**Wild-type Saccharomyces cerevisiae proteome after 4 h at 41°C compared with 25°C (rows 1–128 of 257)**

Wild-type baker's yeast (BY4741) growing in rich glucose medium at 25°C was shifted to 41°C for 4 h and compared with cells kept at 25°C. A temperature of 41°C is near the upper limit for yeast growth and triggers a strong heat-stress response. In the source experiment this shift served as the restrictive condition for temperature-sensitive eIF5A mutants, so the wild-type change is the baseline heat effect.

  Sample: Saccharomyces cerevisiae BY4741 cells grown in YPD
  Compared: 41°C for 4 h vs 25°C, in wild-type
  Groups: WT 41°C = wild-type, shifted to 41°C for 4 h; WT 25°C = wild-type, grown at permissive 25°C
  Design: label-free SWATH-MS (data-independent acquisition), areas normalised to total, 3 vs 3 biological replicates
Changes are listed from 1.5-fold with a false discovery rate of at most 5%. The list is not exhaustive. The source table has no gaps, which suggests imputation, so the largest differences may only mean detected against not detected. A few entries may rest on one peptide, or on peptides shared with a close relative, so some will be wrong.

Of 1362 proteins compared, 165 were higher and 92 lower in “WT 41°C” than in “WT 25°C”.

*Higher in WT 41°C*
{"symbol": "SSA4", "accession": "P22202", "name": "Heat shock protein SSA4", "fold": "37x", "same direction in": "3/3"}
{"symbol": "HSP26", "accession": "P15992", "name": "Heat shock protein 26", "fold": "17x", "same direction in": "3/3"}
{"symbol": "HSP104", "accession": "P31539", "name": "Heat shock protein 104", "fold": "13x", "same direction in": "3/3"}
{"symbol": "HSP82", "accession": "P02829", "name": "ATP-dependent molecular chaperone HSP82", "fold": "11x", "same direction in": "3/3"}
{"symbol": "ALD4", "accession": "P46367", "name": "Potassium-activated aldehyde dehydrogenase, mitochondrial", "fold": "9.4x", "same direction in": "3/3"}
{"symbol": "TDH1", "accession": "P00360", "name": "Glyceraldehyde-3-phosphate dehydrogenase 1", "fold": "9.1x", "same direction in": "3/3"}
{"symbol": "HSP78", "accession": "P33416", "name": "Heat shock protein 78, mitochondrial", "fold": "8.5x", "same direction in": "3/3"}
{"symbol": "UBC4", "accession": "P15731", "name": "Ubiquitin-conjugating enzyme E2 4", "fold": "8.5x", "same direction in": "3/3"}
{"symbol": "HSP42", "accession": "Q12329", "name": "Heat shock protein 42", "fold": "8.4x", "same direction in": "3/3"}
{"symbol": "RTC3", "accession": "P38804", "name": "Restriction of telomere capping protein 3", "fold": "8.3x", "same direction in": "3/3"}
{"symbol": "TSL1", "accession": "P38427", "name": "Trehalose synthase complex regulatory subunit TSL1", "fold": "6.5x", "same direction in": "3/3"}
{"symbol": "PGM2", "accession": "P37012", "name": "Phosphoglucomutase 2", "fold": "6.3x", "same direction in": "3/3"}
{"symbol": "GAD1", "accession": "Q04792", "name": "Glutamate decarboxylase", "fold": "5.9x", "same direction in": "3/3"}
{"symbol": "CPR6", "accession": "P53691", "name": "Peptidyl-prolyl cis-trans isomerase CPR6", "fold": "5.7x", "same direction in": "3/3"}
{"symbol": "TFS1", "accession": "P14306", "name": "Carboxypeptidase Y inhibitor", "fold": "5.6x", "same direction in": "3/3"}
{"symbol": "YGP1", "accession": "P38616", "name": "Protein YGP1", "fold": "5.4x", "same direction in": "3/3"}
{"symbol": "GSY2", "accession": "P27472", "name": "Glycogen [starch] synthase isoform 2", "fold": "5.3x", "same direction in": "3/3"}
{"symbol": "ALD2", "accession": "P47771", "name": "Aldehyde dehydrogenase [NAD(P)+] 1", "fold": "5.2x", "same direction in": "3/3"}
{"symbol": "AIM17", "accession": "P23180", "name": "Probable oxidoreductase AIM17", "fold": "4.6x", "same direction in": "3/3"}
{"symbol": "PRX1", "accession": "P34227", "name": "Peroxiredoxin PRX1, mitochondrial", "fold": "4.4x", "same direction in": "3/3"}
{"symbol": "HSP60", "accession": "P19882", "name": "Heat shock protein 60, mitochondrial", "fold": "4.4x", "same direction in": "3/3"}
{"symbol": "CIT1", "accession": "P00890", "name": "Citrate synthase, mitochondrial", "fold": "4.2x", "same direction in": "3/3"}
{"symbol": "AHA1", "accession": "Q12449", "name": "Hsp90 co-chaperone AHA1", "fold": "4.2x", "same direction in": "3/3"}
{"symbol": "YDR391C", "accession": "Q04170", "name": "Uncharacterized protein YDR391C", "fold": "4.2x", "same direction in": "3/3"}
{"symbol": "SSE2", "accession": "P32590", "name": "Heat shock protein homolog SSE2", "fold": "4.2x", "same direction in": "3/3"}
{"symbol": "HSP10", "accession": "P38910", "name": "10 kDa heat shock protein, mitochondrial", "fold": "4.1x", "same direction in": "3/3"}
{"symbol": "HSP30", "accession": "P25619", "name": "30 kDa heat shock protein", "fold": "4x", "same direction in": "3/3"}
{"symbol": "YRO2", "accession": "P38079", "name": "Protein YRO2", "fold": "3.9x", "same direction in": "3/3"}
{"symbol": "YMR196W", "accession": "Q04336", "name": "Uncharacterized protein YMR196W", "fold": "3.8x", "same direction in": "3/3"}
{"symbol": "NPC2", "accession": "Q12408", "name": "Phosphatidylglycerol/phosphatidylinositol transfer protein", "fold": "3.8x", "same direction in": "3/3"}
{"symbol": "GRE3", "accession": "P38715", "name": "NADPH-dependent aldose reductase GRE3", "fold": "3.8x", "same direction in": "3/3"}
{"symbol": "GLK1", "accession": "P17709", "name": "Glucokinase-1", "fold": "3.7x", "same direction in": "3/3"}
{"symbol": "GSC2", "accession": "P40989", "name": "1,3-beta-glucan synthase component GSC2", "fold": "3.7x", "same direction in": "3/3"}
{"symbol": "ATG40", "accession": "Q99325", "name": "Autophagy-related protein 40", "fold": "3.6x", "same direction in": "3/3"}
{"symbol": "PET10", "accession": "P36139", "name": "Protein PET10", "fold": "3.6x", "same direction in": "3/3"}
{"symbol": "GRX2", "accession": "P17695", "name": "Glutaredoxin-2", "fold": "3.5x", "same direction in": "3/3"}
{"symbol": "PNC1", "accession": "P53184", "name": "Nicotinamidase", "fold": "3.5x", "same direction in": "3/3"}
{"symbol": "TAH1", "accession": "P25638", "name": "TPR repeat-containing protein associated with Hsp90", "fold": "3.4x", "same direction in": "3/3"}
{"symbol": "APE1", "accession": "P14904", "name": "Vacuolar aminopeptidase 1", "fold": "3.3x", "same direction in": "3/3"}
{"symbol": "HSP12", "accession": "P22943", "name": "12 kDa heat shock protein", "fold": "3.3x", "same direction in": "3/3"}
{"symbol": "HXT7", "accession": "P39004", "name": "High-affinity hexose transporter HXT7", "fold": "3.3x", "same direction in": "3/3"}
{"symbol": "BOL2", "accession": "P53082", "name": "BolA-like protein 2", "fold": "3.3x", "same direction in": "3/3"}
{"symbol": "TPS1", "accession": "Q00764", "name": "Alpha,alpha-trehalose-phosphate synthase [UDP-forming] 56 kDa subunit", "fold": "3.3x", "same direction in": "3/3"}
{"symbol": "TRX2", "accession": "P22803", "name": "Thioredoxin-2", "fold": "3.2x", "same direction in": "3/3"}
{"symbol": "STI1", "accession": "P15705", "name": "Heat shock protein STI1", "fold": "3.1x", "same direction in": "3/3"}
{"symbol": "SDH1", "accession": "Q00711", "name": "Succinate dehydrogenase [ubiquinone] flavoprotein subunit, mitochondrial", "fold": "3.1x", "same direction in": "3/3"}
{"symbol": "URA8", "accession": "P38627", "name": "CTP synthase 2", "fold": "3.1x", "same direction in": "3/3"}
{"symbol": "YLR179C", "accession": "Q06252", "name": "Uncharacterized protein YLR179C", "fold": "3x", "same direction in": "3/3"}
{"symbol": "YPR127W", "accession": "Q06494", "name": "Putative pyridoxal reductase", "fold": "3x", "same direction in": "3/3"}
{"symbol": "CPR1", "accession": "P14832", "name": "Peptidyl-prolyl cis-trans isomerase", "fold": "3x", "same direction in": "3/3"}
{"symbol": "FPR1", "accession": "P20081", "name": "FK506-binding protein 1", "fold": "3x", "same direction in": "3/3"}
{"symbol": "CFT1", "accession": "Q06632", "name": "Protein CFT1", "fold": "2.9x", "same direction in": "3/3"}
{"symbol": "MDL2", "accession": "P33311", "name": "ATP-dependent permease MDL2, mitochondrial", "fold": "2.8x", "same direction in": "3/3"}
{"symbol": "HSP31", "accession": "Q04432", "name": "Glutathione-independent glyoxalase HSP31", "fold": "2.8x", "same direction in": "3/3"}
{"symbol": "TY1B-MR1", "accession": "Q04214", "name": "Transposon Ty1-MR1 Gag-Pol polyprotein", "fold": "2.8x", "same direction in": "3/3"}
{"symbol": "NTH1", "accession": "P32356", "name": "Cytosolic neutral trehalase", "fold": "2.7x", "same direction in": "3/3"}
{"symbol": "UGP1", "accession": "P32861", "name": "UTP--glucose-1-phosphate uridylyltransferase", "fold": "2.7x", "same direction in": "3/3"}
{"symbol": "SSA1", "accession": "P10591", "name": "Heat shock protein SSA1", "fold": "2.7x", "same direction in": "3/3"}
{"symbol": "YBR287W", "accession": "P38355", "name": "Uncharacterized transporter YBR287W", "fold": "2.7x", "same direction in": "3/3"}
{"symbol": "KAR2", "accession": "P16474", "name": "Endoplasmic reticulum chaperone BiP", "fold": "2.6x", "same direction in": "3/3"}
{"symbol": "EMI2", "accession": "Q04409", "name": "Putative glucokinase-2", "fold": "2.6x", "same direction in": "3/3"}
{"symbol": "GCV1", "accession": "P48015", "name": "Aminomethyltransferase, mitochondrial", "fold": "2.6x", "same direction in": "3/3"}
{"symbol": "DCS1", "accession": "Q06151", "name": "m7GpppX diphosphatase", "fold": "2.6x", "same direction in": "3/3"}
{"symbol": "SHM2", "accession": "P37291", "name": "Serine hydroxymethyltransferase, cytosolic", "fold": "2.6x", "same direction in": "3/3"}

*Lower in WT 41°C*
{"gene": "STE2", "accession": "P0CI39", "description": "Pheromone alpha factor receptor", "fold": "15x", "same direction in": "3/3"}
{"gene": "HXT2", "accession": "P23585", "description": "High-affinity glucose transporter HXT2", "fold": "7.1x", "same direction in": "3/3"}
{"gene": "SST2", "accession": "P11972", "description": "Protein SST2", "fold": "5.1x", "same direction in": "3/3"}
{"gene": "YGL039W", "accession": "P53183", "description": "Putative uncharacterized oxidoreductase YGL039W", "fold": "4.9x", "same direction in": "3/3"}
{"gene": "YLR413W", "accession": "Q06689", "description": "Cell membrane protein YLR413W", "fold": "3.9x", "same direction in": "3/3"}
{"gene": "GPX2", "accession": "P38143", "description": "Glutathione peroxidase-like peroxiredoxin 2", "fold": "3.5x", "same direction in": "3/3"}
{"gene": "YHB1", "accession": "P39676", "description": "Flavohemoprotein", "fold": "3.4x", "same direction in": "3/3"}
{"gene": "PDR5", "accession": "P33302", "description": "Pleiotropic ABC efflux transporter of multiple drugs", "fold": "2.9x", "same direction in": "3/3"}
{"gene": "PRD1", "accession": "P25375", "description": "Saccharolysin", "fold": "2.5x", "same direction in": "3/3"}
{"gene": "DBP2", "accession": "P24783", "description": "ATP-dependent RNA helicase DBP2", "fold": "2.4x", "same direction in": "3/3"}
{"gene": "GRX1", "accession": "P25373", "description": "Glutaredoxin-1", "fold": "2.4x", "same direction in": "3/3"}
{"gene": "AAH1", "accession": "P53909", "description": "Adenine deaminase", "fold": "2.4x", "same direction in": "3/3"}
{"gene": "LEU1", "accession": "P07264", "description": "3-isopropylmalate dehydratase", "fold": "2.4x", "same direction in": "3/3"}
{"gene": "GIS2", "accession": "P53849", "description": "Zinc finger protein GIS2", "fold": "2.3x", "same direction in": "3/3"}
{"gene": "FRE1", "accession": "P32791", "description": "Ferric/cupric reductase transmembrane component 1", "fold": "2.3x", "same direction in": "3/3"}
{"gene": "SEC53", "accession": "P07283", "description": "Phosphomannomutase", "fold": "2.3x", "same direction in": "3/3"}
{"gene": "SAM1", "accession": "P10659", "description": "S-adenosylmethionine synthase 1", "fold": "2.3x", "same direction in": "3/3"}
{"gene": "GDH1", "accession": "P07262", "description": "NADP-specific glutamate dehydrogenase 1", "fold": "2.2x", "same direction in": "3/3"}
{"gene": "GLO1", "accession": "P50107", "description": "Glyoxalase I", "fold": "2.2x", "same direction in": "3/3"}
{"gene": "GSH1", "accession": "P32477", "description": "Glutamate--cysteine ligase", "fold": "2.2x", "same direction in": "3/3"}
{"gene": "YOR1", "accession": "P53049", "description": "Oligomycin resistance ATP-dependent permease YOR1", "fold": "2.2x", "same direction in": "3/3"}
{"gene": "NTF2", "accession": "P33331", "description": "Nuclear transport factor 2", "fold": "2.1x", "same direction in": "3/3"}
{"gene": "APT1", "accession": "P49435", "description": "Adenine phosphoribosyltransferase 1", "fold": "2.1x", "same direction in": "3/3"}
{"gene": "FET3", "accession": "P38993", "description": "Iron transport multicopper oxidase FET3", "fold": "2.1x", "same direction in": "3/3"}
{"gene": "GLY1", "accession": "P37303", "description": "Low specificity L-threonine aldolase", "fold": "2.1x", "same direction in": "3/3"}
{"gene": "RPL42B", "accession": "P0CX28", "description": "Large ribosomal subunit protein eL42B", "fold": "2.1x", "same direction in": "3/3"}
{"gene": "EXG1", "accession": "P23776", "description": "Glucan 1,3-beta-glucosidase I/II", "fold": "2x", "same direction in": "3/3"}
{"gene": "FKS1", "accession": "P38631", "description": "1,3-beta-glucan synthase component FKS1", "fold": "2x", "same direction in": "3/3"}
{"gene": "COF1", "accession": "Q03048", "description": "Cofilin", "fold": "2x", "same direction in": "3/3"}
{"gene": "GLN1", "accession": "P32288", "description": "Glutamine synthetase", "fold": "2x", "same direction in": "3/3"}
{"gene": "HXK2", "accession": "P04807", "description": "Hexokinase-2", "fold": "2x", "same direction in": "3/3"}
{"gene": "HYP2", "accession": "P23301", "description": "Eukaryotic translation initiation factor 5A-1", "fold": "2x", "same direction in": "3/3"}
{"gene": "TMA19", "accession": "P35691", "description": "Translationally-controlled tumor protein homolog", "fold": "2x", "same direction in": "3/3"}
{"gene": "NOG2", "accession": "P53742", "description": "Nucleolar GTP-binding protein 2", "fold": "2x", "same direction in": "3/3"}
{"gene": "RIB4", "accession": "P50861", "description": "6,7-dimethyl-8-ribityllumazine synthase", "fold": "2x", "same direction in": "3/3"}
{"gene": "FCY1", "accession": "Q12178", "description": "Cytosine deaminase", "fold": "2x", "same direction in": "3/3"}
{"gene": "ATO3", "accession": "Q12359", "description": "Ammonia transport outward protein 3", "fold": "2x", "same direction in": "3/3"}
{"gene": "MKT1", "accession": "P40850", "description": "Post-transcriptional regulator MKT1", "fold": "2x", "same direction in": "3/3"}
{"gene": "CBF5", "accession": "P33322", "description": "H/ACA ribonucleoprotein complex subunit CBF5", "fold": "1.9x", "same direction in": "3/3"}
{"gene": "RPE1", "accession": "P46969", "description": "Ribulose-phosphate 3-epimerase", "fold": "1.9x", "same direction in": "3/3"}
{"gene": "RKI1", "accession": "Q12189", "description": "Ribose-5-phosphate isomerase", "fold": "1.9x", "same direction in": "3/3"}
{"gene": "SCS7", "accession": "Q03529", "description": "Ceramide very long chain fatty acid hydroxylase SCS7", "fold": "1.9x", "same direction in": "3/3"}
{"gene": "RPL9A", "accession": "P05738", "description": "Large ribosomal subunit protein uL6A", "fold": "1.9x", "same direction in": "3/3"}
{"gene": "EBP2", "accession": "P36049", "description": "rRNA-processing protein EBP2", "fold": "1.9x", "same direction in": "3/3"}
{"gene": "URA5", "accession": "P13298", "description": "Orotate phosphoribosyltransferase 1", "fold": "1.9x", "same direction in": "3/3"}
{"gene": "RPL37B", "accession": "P51402", "description": "Large ribosomal subunit protein eL37B", "fold": "1.9x", "same direction in": "3/3"}
{"gene": "PDR12", "accession": "Q02785", "description": "ATP-dependent permease PDR12", "fold": "1.9x", "same direction in": "3/3"}
{"gene": "NOP56", "accession": "Q12460", "description": "Nucleolar protein 56", "fold": "1.8x", "same direction in": "3/3"}
{"gene": "UTR2", "accession": "P32623", "description": "Congo red hypersensitive protein 2", "fold": "1.8x", "same direction in": "3/3"}
{"gene": "ALA1", "accession": "P40825", "description": "Alanine--tRNA ligase, mitochondrial", "fold": "1.8x", "same direction in": "3/3"}
{"gene": "RPS21A", "accession": "P0C0V8", "description": "Small ribosomal subunit protein eS21A", "fold": "1.8x", "same direction in": "3/3"}
{"gene": "QDR2", "accession": "P40474", "description": "Quinidine resistance protein 2", "fold": "1.8x", "same direction in": "3/3"}
{"gene": "HMF1", "accession": "P40037", "description": "Protein HMF1", "fold": "1.8x", "same direction in": "3/3"}
{"gene": "LIA1", "accession": "P47120", "description": "Deoxyhypusine hydroxylase", "fold": "1.8x", "same direction in": "3/3"}
{"gene": "TCB3", "accession": "Q03640", "description": "Tricalbin-3", "fold": "1.7x", "same direction in": "3/3"}
{"gene": "HXT3", "accession": "P32466", "description": "Low-affinity glucose transporter HXT3", "fold": "1.7x", "same direction in": "3/3"}
{"gene": "PHO13", "accession": "P19881", "description": "4-nitrophenylphosphatase", "fold": "1.7x", "same direction in": "3/3"}
{"gene": "URA4", "accession": "P20051", "description": "Dihydroorotase", "fold": "1.7x", "same direction in": "3/3"}
{"gene": "ARF1", "accession": "P11076", "description": "ADP-ribosylation factor 1", "fold": "1.7x", "same direction in": "3/3"}
{"gene": "MRT4", "accession": "P33201", "description": "Ribosome assembly factor MRT4", "fold": "1.7x", "same direction in": "3/3"}
{"gene": "RPL38", "accession": "P49167", "description": "Large ribosomal subunit protein eL38", "fold": "1.7x", "same direction in": "3/3"}
{"gene": "CCS1", "accession": "P40202", "description": "Superoxide dismutase 1 copper chaperone", "fold": "1.7x", "same direction in": "3/3"}
{"gene": "NPT1", "accession": "P39683", "description": "Nicotinate phosphoribosyltransferase", "fold": "1.7x", "same direction in": "3/3"}
{"gene": "RPS21B", "accession": "Q3E754", "description": "Small ribosomal subunit protein eS21B", "fold": "1.7x", "same direction in": "3/3"}

The chaperones SSA4, HSP26, HSP104, HSP82 and HSP42 are among the largest rises, alongside stress-storage enzymes for trehalose and glycogen such as TSL1, GSY2 and PGM2. This is the canonical heat-shock and general stress program. Falls include the pheromone receptor STE2 and its regulator SST2 and the high-affinity glucose transporter HXT2, and ribosomal proteins as a group tend to decrease.